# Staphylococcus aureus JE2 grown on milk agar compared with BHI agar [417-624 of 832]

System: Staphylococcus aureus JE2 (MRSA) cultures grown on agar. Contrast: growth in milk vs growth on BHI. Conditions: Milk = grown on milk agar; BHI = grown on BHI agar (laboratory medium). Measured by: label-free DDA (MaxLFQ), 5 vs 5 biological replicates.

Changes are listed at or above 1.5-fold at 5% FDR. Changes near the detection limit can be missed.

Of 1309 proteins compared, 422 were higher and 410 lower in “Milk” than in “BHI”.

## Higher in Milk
- Staphylococcal complement inhibitor (scn) [2.5-fold, 5/5 agree]
- Cyclase family protein (SAUSA300_0356) [2.5-fold, 5/5 agree]
- Heme sensor protein HssS (hssS) [2.5-fold, 4/4 agree]
- Beta sliding clamp (dnaN) [2.5-fold, 5/5 agree]
- Pyruvate carboxylase (pyc) [2.5-fold, 5/5 agree]
- Uncharacterized protein (SAUSA300_0592) [2.5-fold, 5/5 agree]
- Putative lysophospholipase (SAUSA300_1710) [2.5-fold, 5/5 agree]
- Diadenylate cyclase (dacA) [2.5-fold, 5/5 agree]
- Diaminopimelate decarboxylase (lysA) [2.4-fold, 5/5 agree]
- Homoserine kinase (thrB) [2.4-fold, 5/5 agree]
- Protein RecA (recA) [2.4-fold, 5/5 agree]
- Transcriptional regulator CtsR (ctsR) [2.4-fold, 5/5 agree]
- 2-oxoglutarate dehydrogenase E1 component (odhA) [2.4-fold, 5/5 agree]
- Bacterial luciferase family protein (SAUSA300_1580) [2.4-fold, 5/5 agree]
- Uncharacterized protein (SAUSA300_0384) [2.3-fold, 5/5 agree]
- Putative restriction/modification system specificity protein (SAUSA300_0406) [2.3-fold, 5/5 agree]
- DNA primase (dnaG) [2.3-fold, 5/5 agree]
- Chorismate synthase (aroC) [2.3-fold, 5/5 agree]
- Putative transcriptional regulator (SAUSA300_2259) [2.3-fold, 5/5 agree]
- Maltodextrin-binding protein (SAUSA300_0209) [2.3-fold, 5/5 agree]
- Probable quinol oxidase subunit 2 (qoxA) [2.3-fold, 5/5 agree]
- Putative competence-damage inducible protein (cinA) [2.3-fold, 5/5 agree]
- Ribose-phosphate pyrophosphokinase (prs) [2.3-fold, 5/5 agree]
- Ribulokinase (araB) [2.3-fold, 5/5 agree]
- D-isomer specific 2-hydroxyacid dehydrogenase family protein (SAUSA300_1843) [2.3-fold, 5/5 agree]
- Uncharacterized protein (SAUSA300_2080) [2.3-fold, 5/5 agree]
- Aconitate hydratase (acnA) [2.3-fold, 5/5 agree]
- Cell shape-determining protein MreC (mreC) [2.3-fold, 5/5 agree]
- Dynamin N-terminal domain-containing protein (SAUSA300_1333) [2.3-fold, 5/5 agree]
- Putative hemolysin (SAUSA300_0687) [2.3-fold, 5/5 agree]
- Zinc metallopeptidase (SAUSA300_1351) [2.3-fold, 5/5 agree]
- Uncharacterized membrane protein SAUSA300_0730 (SAUSA300_0730) [2.3-fold, 5/5 agree]
- Putative phage infection protein (SAUSA300_2578) [2.3-fold, 5/5 agree]
- Ferredoxin--NADP reductase (SAUSA300_2319) [2.2-fold, 5/5 agree]
- DoxX family protein (SAUSA300_2592) [2.2-fold, 5/5 agree]
- Probable glycine dehydrogenase (decarboxylating) subunit 1 (gcvPA) [2.2-fold, 5/5 agree]
- Peptidase M20 domain-containing protein 2 (SAUSA300_2087) [2.2-fold, 5/5 agree]
- Iron-sulfur cluster assembly SufBD family protein SAUSA300_0822 (SAUSA300_0822) [2.2-fold, 5/5 agree]
- DNA mismatch repair protein MutL (mutL) [2.2-fold, 5/5 agree]
- Putative membrane protein (SAUSA300_2398) [2.2-fold, 5/5 agree]
- Nucleotide-binding protein SAUSA300_0748 (SAUSA300_0748) [2.2-fold, 5/5 agree]
- DNA mismatch repair protein-like protein (SAUSA300_2001) [2.2-fold, 5/5 agree]
- Pur operon repressor (purR) [2.2-fold, 5/5 agree]
- Sensor protein kinase WalK (walK) [2.2-fold, 5/5 agree]
- D-alanine--D-alanine ligase (ddl) [2.2-fold, 5/5 agree]
- Copper-exporting P-type ATPase (copA) [2.2-fold, 5/5 agree]
- GTP pyrophosphokinase (SAUSA300_0907) [2.1-fold, 5/5 agree]
- PTS system glucoside-specific EIICBA component (glcB) [2.1-fold, 5/5 agree]
- Fructosamine kinase family protein (SAUSA300_2525) [2.1-fold, 5/5 agree]
- UDP-N-acetylglucosamine--N-acetylmuramyl-(pentapeptide) pyrophosphoryl-undecaprenol N-acetylglucosamine transferase (murG) [2.1-fold, 5/5 agree]
- Staphopain A (SAUSA300_1890) [2.1-fold, 5/5 agree]
- Putative membrane protein (SAUSA300_2287) [2.1-fold, 5/5 agree]
- UDP-N-acetylglucosamine--peptide N-acetylglucosaminyltransferase stabilizing protein GtfB (gtfB) [2.1-fold, 5/5 agree]
- NERD domain-containing protein (SAUSA300_1729) [2.1-fold, 5/5 agree]
- Class I SAM-dependent rRNA methyltransferase (SAUSA300_0981) [2.1-fold, 5/5 agree]
- Cell division protein DivIB (divIB) [2.1-fold, 5/5 agree]
- Na+/H+ antiporter (SAUSA300_0617) [2.1-fold, 5/5 agree]
- Gluconeogenesis factor (SAUSA300_0749) [2.1-fold, 5/5 agree]
- UDP-N-acetylglucosamine 1-carboxyvinyltransferase (murA) [2.1-fold, 5/5 agree]
- Glycerol-3-phosphate dehydrogenase [NAD(P)+] (gpsA) [2.1-fold, 5/5 agree]
- Glutamate racemase (murI) [2.1-fold, 5/5 agree]
- Isocitrate dehydrogenase (icd) [2.1-fold, 5/5 agree]
- ACP synthase (SAUSA300_0041) [2.1-fold, 5/5 agree]
- Alpha/beta hydrolase fold-3 domain-containing protein (SAUSA300_2473) [2.1-fold, 5/5 agree]
- Amidohydrolase (SAUSA300_0534) [2.1-fold, 5/5 agree]
- precorrin-2 dehydrogenase (SAUSA300_2553) [2.1-fold, 5/5 agree]
- N-acetylneuraminate lyase (nanA) [2-fold, 5/5 agree]
- Type I restriction enzyme endonuclease subunit (hsdR) [2-fold, 5/5 agree]
- Acyl-CoA dehydrogenase (SAUSA300_0177) [2-fold, 5/5 agree]
- YhaN AAA domain-containing protein (SAUSA300_1792) [2-fold, 5/5 agree]
- FAD-dependent urate hydroxylase HpyO/Asp monooxygenase CreE-like FAD/NAD(P)-binding domain-containing protein (SAUSA300_1716) [2-fold, 5/5 agree]
- Putative glycosyltransferase TagX (tagX) [2-fold, 5/5 agree]
- Serine hydroxymethyltransferase (glyA) [2-fold, 5/5 agree]
- Ribosomal RNA small subunit methyltransferase A (rsmA) [2-fold, 5/5 agree]
- Probable malate:quinone oxidoreductase (mqo) [2-fold, 5/5 agree]
- succinate dehydrogenase (sdhA) [2-fold, 5/5 agree]
- DUF697 domain-containing protein (SAUSA300_0982) [2-fold, 5/5 agree]
- Response regulator protein GraR (graR) [2-fold, 4/5 agree]
- CDP-glycerol glycerophosphotransferase family protein (SAUSA300_2314) [2-fold, 5/5 agree]
- TIGR01741 family protein (SAUSA300_0299) [2-fold, 5/5 agree]
- ATP-dependent zinc metalloprotease FtsH (ftsH) [2-fold, 5/5 agree]
- Mechanosensitive ion channel family protein (SAUSA300_0362) [2-fold, 5/5 agree]
- Dihydrolipoyllysine-residue succinyltransferase component of 2-oxoglutarate dehydrogenase complex (odhB) [2-fold, 5/5 agree]
- Putative lipase/esterase (SAUSA300_0641) [1.9-fold, 5/5 agree]
- Dihydropteroate synthase (folP) [1.9-fold, 5/5 agree]
- proline dehydrogenase (putA) [1.9-fold, 5/5 agree]
- ATP-dependent RecD2 DNA helicase (recD2) [1.9-fold, 5/5 agree]
- N-acetylmuramoyl-L-alanine amidase sle1 (sle1) [1.9-fold, 5/5 agree]
- Phage protein (SAUSA300_0390) [1.9-fold, 5/5 agree]
- Protein translocase subunit SecY (secY) [1.9-fold, 5/5 agree]
- Pseudouridine synthase (SAUSA300_1090) [1.9-fold, 5/5 agree]
- Methylenetetrahydrofolate--tRNA-(uracil-5-)-methyltransferase TrmFO (trmFO) [1.9-fold, 5/5 agree]
- Ribonuclease Y (rny) [1.9-fold, 5/5 agree]
- Chorismate mutase/phospho-2-dehydro-3-deoxyheptonate aldolase (SAUSA300_1683) [1.9-fold, 5/5 agree]
- Pyruvate oxidase (cidC) [1.9-fold, 5/5 agree]
- Probable cysteine desulfurase (sufS) [1.9-fold, 5/5 agree]
- Probable nitronate monooxygenase (SAUSA300_0825) [1.9-fold, 5/5 agree]
- Alkaline phosphatase synthesis transcriptional regulatory protein PhoP (phoP) [1.9-fold, 5/5 agree]
- Putative oxidoreductase (SAUSA300_0329) [1.9-fold, 5/5 agree]
- Uncharacterized protein (SAUSA300_2209) [1.9-fold, 5/5 agree]
- Putative deoxyribodipyrimidine photolyase (SAUSA300_0677) [1.9-fold, 5/5 agree]
- PhiPVL ORF41-like protein (SAUSA300_1961) [1.9-fold, 5/5 agree]
- Gamma-hemolysin component A (hlgA) [1.9-fold, 5/5 agree]
- Cell division protein FtsZ (ftsZ) [1.9-fold, 5/5 agree]

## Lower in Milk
- DNA-binding protein HU (hup) [3.9-fold, 5/5 agree]
- UPF0173 metal-dependent hydrolase SAUSA300_1653 (SAUSA300_1653) [3.8-fold, 5/5 agree]
- Alkyl hydroperoxide reductase C (ahpC) [3.8-fold, 5/5 agree]
- Large ribosomal subunit protein uL18 (rplR) [3.8-fold, 5/5 agree]
- Alanine dehydrogenase 2 (ald2) [3.8-fold, 5/5 agree]
- Putative septation protein SpoVG (spoVG) [3.7-fold, 5/5 agree]
- nitrate reductase (quinone) (SAUSA300_2343) [3.6-fold, 5/5 agree]
- Translation initiation factor IF-3 (infC) [3.6-fold, 5/5 agree]
- Serine-aspartate repeat-containing protein D (sdrD) [3.6-fold, 5/5 agree]
- DegV family protein (SAUSA300_0733) [3.6-fold, 5/5 agree]
- Ribosomal protein L7Ae (SAUSA300_1161) [3.6-fold, 2/2 agree]
- Small ribosomal subunit protein bS18 (rpsR) [3.6-fold, 5/5 agree]
- Acyl-CoA dehydrogenase (SAUSA300_2236) [3.5-fold, 5/5 agree]
- Glutamate dehydrogenase (gudB) [3.5-fold, 5/5 agree]
- Alpha-acetolactate synthase (alsS) [3.5-fold, 5/5 agree]
- phosphoenolpyruvate--glycerone phosphotransferase (SAUSA300_0638) [3.5-fold, 5/5 agree]
- Acid sugar phosphatase (nagD) [3.5-fold, 5/5 agree]
- RNA-binding S4 domain-containing protein (rqcP) [3.5-fold, 5/5 agree]
- Carboxymuconolactone decarboxylase-like domain-containing protein (SAUSA300_2418) [3.4-fold, 5/5 agree]
- Uncharacterized protein (SAUSA300_2527) [3.4-fold, 5/5 agree]
- Copper chaperone CopZ (copZ) [3.4-fold, 5/5 agree]
- Ornithine carbamoyltransferase (arcB) [3.3-fold, 5/5 agree]
- NADH-dependent flavin oxidoreductase (SAUSA300_0859) [3.3-fold, 5/5 agree]
- Molybdenum cofactor biosynthesis protein B (moaB) [3.3-fold, 5/5 agree]
- Alkaline shock protein 23 (asp23) [3.3-fold, 5/5 agree]
- Cold shock protein CspA (SAUSA300_2639) [3.3-fold, 5/5 agree]
- Small ribosomal subunit protein uS19 (rpsS) [3.3-fold, 5/5 agree]
- Phosphoenolpyruvate carboxykinase (ATP) (pckA) [3.2-fold, 5/5 agree]
- Small ribosomal subunit protein uS13 (rpsM) [3.2-fold, 5/5 agree]
- DNA helicase RecQ (recQ) [3.2-fold, 3/3 agree]
- Small ribosomal subunit protein uS8 (rpsH) [3.2-fold, 5/5 agree]
- Mannitol-specific phosphotransferase enzyme IIA component (mtlA) [3.2-fold, 5/5 agree]
- Cold shock protein CspA (cspA) [3.2-fold, 5/5 agree]
- diphosphomevalonate decarboxylase (mvaD) [3.2-fold, 3/3 agree]
- NADPH-dependent 7-cyano-7-deazaguanine reductase (queF) [3.1-fold, 3/3 agree]
- FeS cluster biogenesis domain-containing protein (SAUSA300_0843) [3.1-fold, 5/5 agree]
- Aspartate carbamoyltransferase catalytic subunit (pyrB) [3.1-fold, 5/5 agree]
- HTH-type transcriptional regulator SarS (SAUSA300_0114) [3.1-fold, 5/5 agree]
- Thiol peroxidase (tpx) [3-fold, 5/5 agree]
- Cold shock protein CspA (SAUSA300_0777) [3-fold, 5/5 agree]
- Thioredoxin reductase (trxB) [3-fold, 5/5 agree]
- DUF1027 domain-containing protein (SAUSA300_0830) [3-fold, 5/5 agree]
- Phosphoglycerate kinase (pgk) [3-fold, 5/5 agree]
- Type VII secretion system extracellular protein A (esxA) [3-fold, 5/5 agree]
- 3-hexulose-6-phosphate synthase (SAUSA300_0555) [2.9-fold, 5/5 agree]
- Peptide chain release factor 1 (prfA) [2.9-fold, 5/5 agree]
- Superoxide dismutase [Mn/Fe] 1 (sodA) [2.9-fold, 5/5 agree]
- Threonine--tRNA ligase (thrS) [2.9-fold, 5/5 agree]
- DUF4176 domain-containing protein (SAUSA300_2522) [2.9-fold, 5/5 agree]
- Glutamyl-aminopeptidase (SAUSA300_1691) [2.9-fold, 5/5 agree]
- S-adenosylmethionine:tRNA ribosyltransferase-isomerase (queA) [2.9-fold, 5/5 agree]
- Small ribosomal subunit protein uS7 (rpsG) [2.9-fold, 5/5 agree]
- Antibacterial protein (SAUSA300_1067) [2.8-fold, 5/5 agree]
- Bacilliredoxin SAUSA300_1321 (SAUSA300_1321) [2.8-fold, 5/5 agree]
- Acylphosphatase (acyP) [2.8-fold, 5/5 agree]
- NfeD-like C-terminal domain-containing protein (SAUSA300_1534) [2.8-fold, 5/5 agree]
- Isoleucine--tRNA ligase (ileS) [2.8-fold, 5/5 agree]
- Beta-ketoacyl-[acyl-carrier-protein] synthase III (fabH) [2.8-fold, 5/5 agree]
- DUF2187 domain-containing protein (SAUSA300_0931) [2.8-fold, 5/5 agree]
- SIS domain protein (SAUSA300_0556) [2.8-fold, 5/5 agree]
- Phage protein (SAUSA300_0779) [2.7-fold, 5/5 agree]
- Heat shock protein (SAUSA300_2332) [2.7-fold, 4/5 agree]
- MutT/nudix family protein (SAUSA300_1624) [2.7-fold, 5/5 agree]
- Transferrin receptor (SAUSA300_0721) [2.7-fold, 5/5 agree]
- RNA polymerase sigma factor (rpoF) [2.7-fold, 4/4 agree]
- D-ribose pyranase (rbsD) [2.7-fold, 3/3 agree]
- Elongation factor P (efp) [2.7-fold, 5/5 agree]
- YokE-like PH domain-containing protein (SAUSA300_2246) [2.6-fold, 5/5 agree]
- Uncharacterized hydrolase SAUSA300_2518 (SAUSA300_2518) [2.6-fold, 5/5 agree]
- Protein/nucleic acid deglycase HchA (hchA) [2.6-fold, 5/5 agree]
- Transcription antitermination protein NusB (nusB) [2.6-fold, 4/4 agree]
- Phosphoglucomutase (pgcA) [2.6-fold, 5/5 agree]
- Nitric oxide synthase oxygenase (SAUSA300_1895) [2.6-fold, 5/5 agree]
- Fructose-bisphosphate aldolase class 1 (fda) [2.6-fold, 5/5 agree]
- Clumping factor B (clfB) [2.6-fold, 5/5 agree]
- Cytokinin riboside 5-monophosphate phosphoribohydrolase (SAUSA300_0666) [2.5-fold, 5/5 agree]
- YtxH domain-containing protein (SAUSA300_1698) [2.5-fold, 5/5 agree]
- Deoxyribose-phosphate aldolase (deoC) [2.5-fold, 5/5 agree]
- Cytosolic protein (SAUSA300_0831) [2.5-fold, 3/3 agree]
- Nicotinate phosphoribosyltransferase (SAUSA300_1894) [2.5-fold, 5/5 agree]
- Bifunctional protein GlmU (glmU) [2.5-fold, 5/5 agree]
- tRNA-dihydrouridine synthase (SAUSA300_0089) [2.5-fold, 5/5 agree]
- Putative cell-division initiation protein (SAUSA300_1086) [2.5-fold, 5/5 agree]
- Uncharacterized protein SAUSA300_1902 (SAUSA300_1902) [2.5-fold, 5/5 agree]
- UPF0354 protein SAUSA300_1689 (SAUSA300_1689) [2.4-fold, 5/5 agree]
- Phenylalanyl-tRNA synthetase (Beta subunit) (SAUSA300_1688) [2.4-fold, 5/5 agree]
- D-ornithine--citrate ligase SfnaD (SAUSA300_2140) [2.4-fold, 4/4 agree]
- Immunoglobulin-binding protein Sbi (sbi) [2.4-fold, 5/5 agree]
- DNA-directed RNA polymerase subunit alpha (rpoA) [2.4-fold, 5/5 agree]
- HIT family protein (SAUSA300_1787) [2.4-fold, 5/5 agree]
- D-lactate dehydrogenase (ddh) [2.4-fold, 5/5 agree]
- Hypoxanthine phosphoribosyltransferase (hpt) [2.4-fold, 5/5 agree]
- Large ribosomal subunit protein bL21 (rplU) [2.4-fold, 5/5 agree]
- Formate--tetrahydrofolate ligase (fhs) [2.4-fold, 5/5 agree]
- Isochorismatase-like domain-containing protein (SAUSA300_1899) [2.3-fold, 5/5 agree]
- Small ribosomal subunit biogenesis GTPase RsgA (rsgA) [2.3-fold, 5/5 agree]
- Large ribosomal subunit protein uL10 (rplJ) [2.3-fold, 5/5 agree]
- 5'-methylthioadenosine/S-adenosylhomocysteine nucleosidase (mtnN) [2.3-fold, 5/5 agree]
- tRNA uridine 5-carboxymethylaminomethyl modification enzyme MnmG (mnmG) [2.3-fold, 5/5 agree]
- NH(3)-dependent NAD(+) synthetase (nadE) [2.3-fold, 5/5 agree]
- Uncharacterized protein (SAUSA300_1160) [2.3-fold, 4/4 agree]
- Bacillithiol biosynthesis deacetylase BshB2 (SAUSA300_0552) [2.3-fold, 5/5 agree]
- Phosphopantetheine adenylyltransferase (coaD) [2.2-fold, 5/5 agree]
- Serine-aspartate repeat-containing protein C (sdrC) [2.2-fold, 5/5 agree]